Danio rerio Uncharacterized protein LOC560551 (fa19b12)

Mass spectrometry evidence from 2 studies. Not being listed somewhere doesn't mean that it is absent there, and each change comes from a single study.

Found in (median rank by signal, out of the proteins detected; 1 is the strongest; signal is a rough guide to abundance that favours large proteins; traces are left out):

- embryo: no. 2600 of 3800 (1 study)
- PAC2 cells: no. 4100 of 6400 (1 study)

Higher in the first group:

- zebrafish PAC2 embryonic cell line cultured cells; day 28 (late stationary phase) vs day 4 (early exponential phase): 1.9× (n=3)